## Sus scrofa NARFL – nuclear prelamin A recognition factor-like

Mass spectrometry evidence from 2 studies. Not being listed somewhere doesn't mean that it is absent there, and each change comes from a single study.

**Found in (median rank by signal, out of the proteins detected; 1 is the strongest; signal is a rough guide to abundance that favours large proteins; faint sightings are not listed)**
  granulosa cells — #2000 of 4300 (1 study)
  left ventricle — #2900 of 5000 (1 study)
  right ventricle — #3000 of 5000 (1 study)
  right atrium — #3200 of 5200 (1 study)
  left atrium — #3300 of 5200 (1 study)